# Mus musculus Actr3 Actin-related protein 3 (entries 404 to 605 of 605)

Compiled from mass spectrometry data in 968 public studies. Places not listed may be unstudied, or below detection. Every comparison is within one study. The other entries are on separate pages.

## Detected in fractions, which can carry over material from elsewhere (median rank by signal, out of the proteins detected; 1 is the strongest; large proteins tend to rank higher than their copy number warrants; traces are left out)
- brain, synaptic vesicles — rank 190 of 3100 (1 study)
- E0771 LM2 cells, plasma membrane — rank 190 of 3300 (1 study)
- cerebral cortex, synaptosomes — rank 280 of 6400 (2 studies, 250 to 310)
- placenta, extracellular vesicles — rank 130 of 1200 (1 study)
- cancer-associated fibroblasts, culture medium — rank 230 of 3400 (1 study)
- spleen, integral membranes — rank 180 of 2200 (1 study)
- induced regulatory T cells, cell surface — rank 190 of 2400 (1 study)
- bone marrow, membranes — rank 370 of 8500 (1 study)
- cortical cultures, culture medium (Mus musculus with Human alphaherpesvirus 1) — rank 200 of 2600 (1 study)
- astrocytes, culture medium — rank 230 of 3400 (1 study)
- hippocampus, synaptosomes — rank 250 of 3900 (6 studies, 190 to 510)
- J774 macrophages, light membranes — rank 220 of 3100 (1 study)
- hippocampus, FACS-sorted mossy fiber synaptosomes — rank 210 of 2400 (1 study)
- liver, post-nuclear supernatant — rank 260 of 3800 (1 study)
- cortical cultures, culture medium — rank 220 of 2500 (1 study)
- cytotoxic T cells, extracellular vesicles — rank 140 of 1100 (2 studies, 120 to 170)
- liver, extracellular vesicles — rank 170 of 1400 (1 study)
- hippocampus, P2 membrane fraction — rank 250 of 2900 (1 study)
- 4T1 cells, big extracellular vesicles — rank 120 of 620 (1 study)
- fibroblasts, culture medium — rank 210 of 1900 (2 studies, 190 to 220)
- cerebral cortex, synaptoneurosomes — rank 350 of 5500 (2 studies, 350 to 360)
- cerebellum, synaptic membranes — rank 280 of 3000 (1 study)
- Tm1 cells, culture medium — rank 150 of 940 (1 study)
- hippocampus, plaque penumbra 2 — rank 110 of 440 (1 study)
- embryonic fibroblasts, membranes — rank 330 of 3700 (1 study)
- striatum, synaptosomes — rank 490 of 7800 (1 study)
- cortical neurons, axons — rank 190 of 1100 (1 study)
- 9091 pancreatic cancer cells, culture medium — rank 290 of 2700 (1 study)
- embryonic fibroblasts, cytoplasm — rank 250 of 2000 (1 study)
- MC3T3-E1 cells, matrix vesicles — rank 230 of 1600 (1 study)
- hippocampus, synaptic membranes — rank 310 of 2900 (1 study)
- C2C12 cells, extracellular vesicles — rank 130 of 540 (1 study)
- RAW264.7 osteoclast-like cells, extracellular vesicles — rank 140 of 610 (1 study)
- 4T1 cells, microvesicles — rank 130 of 460 (1 study)
- iKras PDAC cells, OOPS organic phase — rank 300 of 2600 (1 study)
- splenic dendritic cells, intracellular compartment — rank 230 of 1500 (1 study)
- frontal cortex, synaptosomes — rank 330 of 3000 (1 study)
- liver, cytoplasm — rank 500 of 6600 (1 study)
- brain endothelial cells, culture medium — rank 280 of 2000 (1 study)
- MIN6 cells, culture medium — rank 200 of 1100 (1 study)
- Melan-a cells, culture medium — rank 190 of 850 (1 study)
- 8661 pancreatic cancer cells, culture medium — rank 340 of 2600 (1 study)
- brain, amyloid plaques — rank 170 of 610 (1 study)
- striatum, crude synaptosomes — rank 200 of 830 (1 study)
- C2C12 cells, cytoplasm — rank 580 of 6900 (1 study)
- prefrontal cortex, synaptic membranes — rank 380 of 3100 (1 study)
- heart left ventricle, soluble fraction — rank 430 of 3800 (1 study)
- cerebellar neurons, axons — rank 240 of 1100 (1 study)
- striatum, synaptic membranes — rank 370 of 2700 (2 studies, 190 to 550)
- pancreas, extracellular matrix-enriched fraction — rank 250 of 1200 (1 study)
- embryonic stem cells, nuclear extract — rank 410 of 3200 (2 studies, 320 to 490)
- urinary bladder, integral membranes — rank 310 of 1800 (1 study)
- brain, membranes — rank 440 of 3700 (4 studies, 200 to 660)
- lung, integral membranes — rank 340 of 2200 (1 study)
- brain, mitochondria — rank 360 of 2400 (3 studies, 350 to 460)
- spinal cord, insoluble fraction — rank 460 of 3800 (1 study)
- brain endothelial cells, extracellular vesicles — rank 530 of 4900 (1 study)
- primary myoblasts, cytoplasm — rank 470 of 3800 (1 study)
- striatum, extracellular vesicles — rank 220 of 790 (1 study)
- brain, extracellular vesicles — rank 410 of 2900 (2 studies, 370 to 460)
- embryonic stem cells, cytosol — rank 440 of 3300 (1 study)
- RAW264.7 cells, culture medium — rank 200 of 680 (1 study)
- cultured cancer cell lines, extracellular vesicles — rank 290 of 1400 (1 study)
- intestinal organoids, mitochondria — rank 410 of 2700 (1 study)
- reprogrammed hepatocytes, culture medium — rank 320 of 1700 (1 study)
- synaptosomes — rank 380 of 2300 (2 studies)
- Neuro-2a cells, insoluble fraction — rank 230 of 800 (1 study)
- lung, soluble fraction — rank 360 of 1900 (1 study)
- heart, mitochondria — rank 370 of 2000 (1 study)
- hepatocytes, culture medium — rank 310 of 1400 (1 study)
- liver, nuclear extract — rank 680 of 6500 (1 study)
- mesothelial cells, cytosol — rank 550 of 4200 (1 study)
- hepatic stellate cells, cytosol — rank 480 of 3100 (1 study)
- kidney, nuclear extract — rank 730 of 7200 (1 study)
- small intestinal epithelial cells, membranes — rank 690 of 6400 (1 study)
- small intestinal epithelial cells, cytosol — rank 610 of 4900 (1 study)
- lung, insoluble fraction — rank 380 of 2000 (1 study)
- small intestine, extracellular vesicles — rank 270 of 900 (1 study)
- inferior colliculus, synaptosome-enriched P2 fraction — rank 620 of 4700 (1 study)
- striatum synaptosomes, synaptosomes — rank 450 of 2500 (1 study)
- iKras PDAC cells, RNA-bound proteins (OOPS interface) — rank 470 of 2600 (1 study)
- MIN6 cells, extracellular vesicles — rank 300 of 1100 (1 study)
- mesothelial cells, membranes — rank 750 of 6000 (1 study)
- GT1-7 cells, mitochondria — rank 570 of 3400 (1 study)
- liver, extracellular matrix — rank 520 of 2800 (1 study)
- brown adipose tissue, mitochondria — rank 650 of 4300 (1 study)
- B16-F10 cells, protein aggregates — rank 370 of 1400 (1 study)
- hepatic stellate cells, membranes — rank 620 of 3900 (1 study)
- brain and spinal cord, myelin — rank 680 of 4400 (1 study)
- brain, synaptosomes — rank 440 of 1800 (1 study)
- stem cells, chromatin — rank 700 of 4300 (1 study)
- lung, extracellular vesicles — rank 550 of 2600 (1 study)
- forebrain, integral membranes — rank 470 of 1900 (1 study)
- skeletal muscle, cytosol — rank 420 of 1500 (1 study)
- GT1-7 cells, light organelle pellet — rank 660 of 3500 (1 study)
- cerebral cortex, synaptic fraction — rank 460 of 1700 (1 study)
- bone marrow-derived dendritic cells, phagosomes — rank 560 of 2300 (1 study)
- retina, membranes — rank 760 of 4200 (1 study)
- embryonic stem cells, nucleus — rank 770 of 4200 (3 studies, 170 to 830)
- MC38 cells, culture medium — rank 510 of 1800 (1 study)
- heart, membranes — rank 840 of 4900 (1 study)
- neocortex, 80S ribosomes — rank 580 of 2200 (1 study)
- embryonic fibroblasts, chromatin gradient fraction 2 — rank 540 of 1900 (1 study)
- pluripotent stem cells, chromatin — rank 980 of 5600 (1 study)
- liver, membranes — rank 880 of 3500 (1 study)
- liver, mitochondria — rank 800 of 2700 (1 study)
- pancreas, soluble fraction — rank 1000 of 4000 (1 study)
- embryonic stem cells, mitotic chromosomes — rank 930 of 3100 (1 study)
- gastrocnemius muscle, soluble fraction — rank 1200 of 4300 (1 study)

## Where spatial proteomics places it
- actin cytoskeleton — kidney, liver, tibialis anterior muscle

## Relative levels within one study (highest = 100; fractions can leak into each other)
- podocytes 100, mesangial cells 78, glomerular endothelial cells 34
- spleen 100, thymus 60, lung 43, kidney 5
- tendon 100, muscle-tendon junction 46, skeletal muscle 39
- cultured microglia 100, BV-2 cells 41, microglia 39
- spleen 100, bone marrow 100, lung 79, stomach 79, down to skeletal muscle 25
- paw skin 100, dorsal spinal cord 60, dorsal root ganglion 44, sciatic nerve 38
- fractions of neural stem cells: cytosol 100, whole 54, nucleus 29
- fractions of 4T1 cells: blebbisomes 100, large extracellular vesicles 56, 2800 g pellet 56, motile vesicles 31, down to small extracellular vesicles 29

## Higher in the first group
- adipocyte-derived extracellular vesicles from epididymal white adipose tissue of male C57BL/6J mice, isolated by ultracentrifugation | obese vs lean mice, ultracentrifugation-isolated AdEVs | 2.1-fold (n=4)
- adipocyte-derived extracellular vesicles from epididymal white adipose tissue of male C57BL/6J mice, isolated by size-exclusion chromatography | obese vs lean mice, SEC-isolated AdEVs | 2.8-fold (n=4)
- blood plasma of C57BL/6 (Black) mice | 12 days after Trypanosoma brucei brucei infection vs before infection, in control Black mice | 2.1-fold (n=3)
- blood plasma of haptoglobin-knockout mice | 12 days after Trypanosoma brucei brucei infection vs before infection, in haptoglobin-knockout mice | 1.6-fold (n=3)
- bronchoalveolar lavage fluid of mice | LPS (48 h) vs unchallenged, wild type mice | 3.4-fold
- bronchoalveolar lavage fluid of mice | LPS (48 h) vs unchallenged, mannose receptor knockout mice | 3.5-fold
- isolated colonic epithelial cells of mice | epithelial Dhps deletion vs floxed control, both infected with Citrobacter rodentium | 1.7-fold (n=3)
- cultured mouse cells with mutant ZNG1 vs cultured mouse cells with wild-type ZNG1 | ZNG1 mutant vs wild type, both with Beng50 | 1.6-fold (n=4)
- epididymal visceral white adipose tissue of mice | 8 weeks high-fat diet vs 8 weeks regular chow | 3-fold (n=5)
- epididymal visceral white adipose tissue of mice | 4 weeks high-fat diet then 4 weeks chow vs 8 weeks regular chow | 2.9-fold (n=5)
- heart tissue of mice | heterozygous Chchd10 mutant knock-in vs wild type | 1.6-fold (n=4)
- neutrophils differentiated from mouse Hoxb8 cells for 4 days vs mouse Hoxb8 cell-derived progenitors, before differentiation | day 4 neutrophils vs day 0 progenitors, control cells | 2.7-fold (n=3)
- kidney of adult mice | unilateral ureteral obstruction vs sham operation | 1.9-fold (n=5)
- liver of LAP-tTA/tetO-MYC mice | MYC-driven hepatocellular carcinoma (MYC on) vs normal liver (MYC off) | 2.3-fold (n=9)
- liver of adult C57BL/6 mice | NRF1 knockout vs control | 2-fold (n=12)
- oocytes isolated from mouse ovaries | postnatal day 15 vs day 10 | 1.7-fold (n=6)
- phagosomes isolated from RAW264.7 mouse macrophages | IFN-γ activation vs resting | 3.4-fold (n=3)
- right ventricle of mice | Pkp2 conditional knockout vs control | 2-fold (n=5)
- back skin of adult mice | imiquimod with vehicle gel vs vehicle gel only | 1.9-fold (n=6)
- spleen of C57BL/6J mice | 4 weeks vs 1 week of age | 2-fold (n=10)
- tears of adult male mice | corneal abrasion (18 h) vs basal, in Pax6+/- mutant mice | 1.6-fold (n=5)
- testis of 11-month-old male mice | human aromatase overexpression (AROM+) vs wild type | 2.6-fold (n=3)

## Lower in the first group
- conditioned medium of lethally irradiated mouse 3T3-J2 fibroblast feeder cells | low-quality vs standard-quality feeder layer, medium at 6 h | 3.1-fold (n=3)
- primary B cells from mouse lymph nodes, activated in culture | LPS + IL-4 stimulation vs naive | 1.6-fold (n=3)
- primary B cells from mouse lymph nodes | activated vs naive | 1.6-fold (n=3)
- B cells purified from lymph nodes of adult C57BL/6 mice | anti-CD40 + IL-4 (40 h) vs naive | 2-fold (n=3)
- B cells purified from lymph nodes of adult C57BL/6 mice | anti-IgM + anti-CD40 (40 h) vs naive | 1.6-fold (n=3)
- B cells purified from lymph nodes of adult C57BL/6 mice | anti-IgM + anti-CD40 + IL-4 (40 h) vs naive | 2.1-fold (n=3)
- B cells purified from lymph nodes of adult C57BL/6 mice | anti-IgM + IL-4 (40 h) vs naive | 2.4-fold (n=3)
- primary CD4+ T cells from mice transduced with an empty vector | CD3/CD28 activation for 48 h vs non-stimulated, empty vector | 1.5-fold (n=4)
- CD8+ T cells from wild-type mice | CD3/CD28 stimulation for 48 h vs not stimulated, Foxk1 knockout | 1.7-fold (n=4)
- EpCAM+ colonic epithelial cells sorted from distal colon of C57BL/6 mice | wild-type C. rodentium-attached cells (6 dpi) vs uninfected | 1.9-fold (n=3)
- EpCAM+ colonic epithelial cells sorted from distal colon of C57BL/6 mice | CRM12 C. rodentium-attached cells (6 dpi) vs uninfected | 2.2-fold (n=3)
- mouse embryonic fibroblasts and early iPSC colonies during reprogramming with Yamanaka factors | CYLD-deficient vs wild-type, day 4 of reprogramming | 1.8-fold (n=3)
- conditioned Opti-MEM medium (secretome) of doxycycline-induced Cas9 mouse embryonic fibroblasts | Dmxl1 and Dmxl2 double knockout vs control sgRNA | 1.6-fold (n=5)
- inguinal white adipose tissue of adult male C57BL/6J mice | high-fat diet-induced obesity vs chow-fed control | 1.7-fold (n=5)
- intestinal epithelial cells isolated from the colon of mice | wild-type Citrobacter rodentium infection vs uninfected | 1.4-fold (n=2)
- mitochondria isolated from liver of adult C3H/HeJ mice | DEN-induced tumor vs saline-treated liver | 2.2-fold (n=8)
- mitochondria isolated from liver of adult C3H/HeJ mice | DEN-induced tumor vs nontumor tissue of DEN-treated mice | 1.9-fold (n=9)
- ultrapure mitochondria isolated from liver of adult male C57BL/6N mice on a chow diet | IMT vs vehicle, both on a chow diet | 1.5-fold (n=3)
- extracellular vesicles from mouse macrophage cultures | Ba-EVs (periodontitis model) vs control EVs | 1.4-fold (n=3)
- matrix vesicles isolated from extracellular matrix of MC3T3-E1 mouse osteoblast cultures | day 21 vs day 7 of osteogenic differentiation | 2-fold (n=3)
- oocyte-like cells (mini-oocytes) induced in culture from mouse embryonic stem cells vs fully grown oocytes collected from ovaries of mice | 4F mini-oocytes (day 21) vs in vivo fully grown oocytes | 2.1-fold (n=3)
- naive CD4+ T cells purified from spleens of mice | 24 h activation with anti-CD3/CD28 vs resting, young mice | 1.5-fold (n=3)

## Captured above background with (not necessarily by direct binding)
- RNA-bound peptides from brain cells of 12-week-old wild-type and R6/2 Huntington's disease model mice | UV cross-linked vs non-cross-linked, wild type | 3.3-fold (n=5)
- streptavidin pull-downs of biotinylated proteins from BV-2 mouse microglia expressing TurboID alone vs streptavidin pull-downs of biotinylated proteins from untransduced BV-2 mouse microglia | TurboID-expressing cells vs untransduced cells, both with biotin and PBS | 2.2-fold (n=3)
- anti-GFP pull-downs from mouse CAD cells | GFP-Eps8 pull-down vs GFP alone, both treated with 50 µM CK-666 for 1 h | 14-fold (n=5)
- PIP-bead pull-downs from mouse CD4+ T cells | PI(4,5)P2 beads vs control beads | 7.3-fold (n=2)
- co-immunoprecipitates from cultured mouse hippocampal neurons (DIV 20) | alpha-adducin pull-down vs control IgG | quantified only in adducin bait (n=2)
- anti-HDAC6 pull-downs from mouse fibroblast cells | HDAC6 pull-down in wild-type vs HDAC6 knockout cells, both infected with influenza A virus | 29-fold (n=3)
- anti-GFP pull-downs from mouse MIN6 cells expressing GFP-liprin-α1 vs anti-GFP pull-downs from mouse MIN6 cells expressing GFP | GFP-liprin-α1 pull-down vs GFP alone, basal glucose | quantified only in Liprin basal (n=3)
- anti-FLAG pull-downs from conditionally immortalized mouse podocytes (hsMPs) expressing 3XFLAG-tagged protein | 3XFLAG-YAP pull-down vs 3XFLAG-Ruby pull-down | quantified only in YAP bait (n=5)
- anti-FLAG pull-downs from conditionally immortalized mouse podocytes (hsMPs) expressing 3XFLAG-tagged protein | 3XFLAG-TAZ pull-down vs 3XFLAG-Ruby pull-down | quantified only in TAZ bait (n=5)

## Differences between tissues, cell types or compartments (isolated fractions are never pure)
- Mus musculus 4T1 cells | big EVs vs small EVs | 2.7-fold higher (n=3)
- extracellular vesicles from mouse 4T1 breast cancer cells | MoVes vs large EVs | 2.1-fold lower (n=3)
- Mus musculus brain | pericentric heterochromatin vs whole nuclei, brain | 19-fold lower (n=3)
- Mus musculus | brain capillary fraction vs whole brain lysate | 2-fold lower (n=4)
- Mus musculus | GFP-positive interneurons vs GFP-negative cells, both from sham mice | 2.7-fold lower (n=6)
- Mus musculus | GFP-positive interneurons vs GFP-negative cells, both sham | 2.1-fold lower (n=6)
- Mus musculus | kidney vs brain | 1.4-fold lower (n=2)
- Mus musculus | kidney vs brain | 1.3-fold lower (n=2)
- Mus musculus | abscess vs cortex, 4 days post infection | 3-fold higher (n=3)
- Mus musculus | liver vs brain | 1.3-fold lower (n=2)
- Mus musculus | lung vs kidney | 7.6-fold higher (n=3)
- Mus musculus nuclear extract | lung vs liver, ZT7 | 2-fold higher (n=3)
- Mus musculus | mesangial cells vs endothelial cells | 2.1-fold higher (n=5)
- mouse neural stem cells | nucleus vs whole cell input | 1.9-fold lower (n=4)
- mouse neural stem cells | nucleus vs cytosol | 3.5-fold lower (n=4)
- Mus musculus | sorted mast cells vs total peritoneal exudate cells | 2-fold lower (n=6)
- Mus musculus | podocytes vs endothelial cells | 2.7-fold higher (n=5)
- Mus musculus | preCFU-E vs preMegE, both wild type | 1.6-fold lower (n=3)
- Mus musculus T-cell blasts | TIS vs parental cell lysate | 10-fold higher (n=3)
- Mus musculus T-cell blasts | exosomes vs parental cell lysate | 5.1-fold higher (n=3)
- Mus musculus T-cell blasts | TIS vs parental cell lysate | 8.4-fold higher (n=3)
- Mus musculus T-cell blasts | exosomes vs parental cell lysate | 3.3-fold higher (n=3)
- soleus muscle of mice, dissected into parts | tendon vs central muscle | 2.5-fold higher (n=4)
- soleus muscle of mice, dissected into parts | tendon vs muscle-tendon junction | 2-fold higher (n=4)
- Mus musculus | thymus vs spleen | 1.9-fold lower (n=3)

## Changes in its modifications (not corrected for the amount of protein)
- Y16 phosphotyrosine (Q99JY9): mouse NMuMG mammary epithelial cells stably expressing the indicated construct | Fgfr2 lacking exon 18 vs full-length Fgfr2 | 2-fold higher (n=3)
- Y202 phosphorylation (Q99JY9): mouse NMuMG mammary epithelial cells stably expressing the indicated construct | full-length Fgfr2 overexpression vs GFP | quantified only in Fgfr2-FL (n=4)
- Y202 phosphorylation (Q99JY9): mouse NMuMG mammary epithelial cells stably expressing the indicated construct | Fgfr2 lacking exon 18 overexpression vs GFP | quantified only in Fgfr2-dE18 (n=4)
- Y202 phosphorylation (Q99JY9): mouse NMuMG mammary epithelial cells stably expressing the indicated construct | Fgfr2 lacking exon 18 vs full-length Fgfr2 | 2-fold higher (n=4)
- Y233 phosphotyrosine (Q99JY9): mouse NMuMG mammary epithelial cells stably expressing the indicated construct | Fgfr2 lacking exon 18 vs full-length Fgfr2 | 3-fold higher (n=3)